**Dennd5a (DENN domain-containing protein 5A), Rattus norvegicus**

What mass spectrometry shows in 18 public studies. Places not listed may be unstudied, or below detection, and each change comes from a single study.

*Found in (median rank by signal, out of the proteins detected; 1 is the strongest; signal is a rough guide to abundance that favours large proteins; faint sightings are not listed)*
frontal cortex | #1900 of 6700 (1 study)
lateral septum | #1900 of 3800 (1 study)
spinal cord | #2700 of 6200 (3 studies, 2600 to 3500)
oligodendrocyte precursor cells | #2100 of 3400 (1 study)
INS-1E cells | #4200 of 10000 (1 study)
hippocampus | #3800 of 8000 (3 studies, 2800 to 5500)
medial prefrontal cortex | #2800 of 4500 (1 study)
left atrium | #3700 of 5600 (1 study)
neurointermediate lobe of pituitary | #4600 of 7400 (2 studies, 4400 to 4700)
heart | #4400 of 6500 (2 studies, 4300 to 4400)

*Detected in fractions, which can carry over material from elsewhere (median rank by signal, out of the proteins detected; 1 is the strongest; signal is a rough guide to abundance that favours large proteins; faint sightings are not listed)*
frontal cortex, synaptosomes | #1800 of 6700 (1 study)

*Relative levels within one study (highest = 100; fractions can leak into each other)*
fractions of INS-1E cells: cytoplasm 100, whole 42, membranes 14, nucleus 14

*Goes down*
ATG5 knockout vs wild type [rat PC12 cells (total cell lysate)]: 2.2x (n=3)

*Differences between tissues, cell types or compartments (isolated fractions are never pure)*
cytoplasm vs total lysate [Rattus norvegicus INS-1E cells]: 1.9x higher (n=3)
membrane fraction vs total lysate [Rattus norvegicus INS-1E cells]: 3.6x lower (n=3)
nucleus vs total lysate [Rattus norvegicus INS-1E cells]: 3.3x lower (n=3)

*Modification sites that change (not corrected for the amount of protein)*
S193 phosphorylation (G3V7Q0): hyperosmotic stress vs untreated [differentiated rat L6 myotubes]: 2.2x higher (n=3)
T1079 and/or S1085 phosphorylation (G3V7Q0): aripiprazole vs untreated [differentiated rat L6 myotubes]: 5.2x lower (n=4)
T1079 and/or S1085 phosphorylation (G3V7Q0): hyperosmotic stress vs untreated [differentiated rat L6 myotubes]: 3.9x lower (n=3)
T833 and/or S836 phosphorylation (G3V7Q0): DNP vs untreated [differentiated rat L6 myotubes]: 3.5x higher (n=4)
T833 and/or S836 phosphorylation (G3V7Q0): AICAR and A-769662 vs untreated [differentiated rat L6 myotubes]: 2.4x higher (n=3)